**EMBRYO DEFECTIVE 140 (At4g24270) in Arabidopsis thaliana**

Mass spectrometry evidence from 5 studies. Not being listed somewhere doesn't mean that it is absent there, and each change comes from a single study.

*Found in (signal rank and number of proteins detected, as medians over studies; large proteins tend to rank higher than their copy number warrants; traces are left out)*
* root — no. 3600 of 7100 (2 studies, 3400 to 3800)

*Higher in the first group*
* whole seedlings of Arabidopsis thaliana Col-0 grown 3 days in the dark | 24 h white light vs 0 h (etiolated) | 2.2-fold (n=3)
* whole seedlings of Arabidopsis thaliana Col-0 grown 3 days in the dark | 72 h white light vs 0 h (etiolated) | 2.7-fold (n=3)

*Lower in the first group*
* Arabidopsis thaliana Col-0 plants | carbon starvation vs control with carbon | 3.9-fold (n=4)
* Arabidopsis thaliana plants | carbon starvation vs control with carbon, in atg5 knockout | 2.7-fold (n=4)
* Arabidopsis thaliana plants | nitrogen starvation vs control with nitrogen, in atg5 knockout | 1.5-fold (n=4)
* Arabidopsis thaliana plants | carbon starvation vs control with carbon, in atg8 nine-gene mutant | 3.1-fold (n=4)

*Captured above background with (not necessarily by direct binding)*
* anti-FLAG immunoprecipitates from crosslinked nuclei of Arabidopsis thaliana seedlings | VRN1-FLAG line #37 IP vs IP in wild type without the transgene | 2.8-fold (n=2)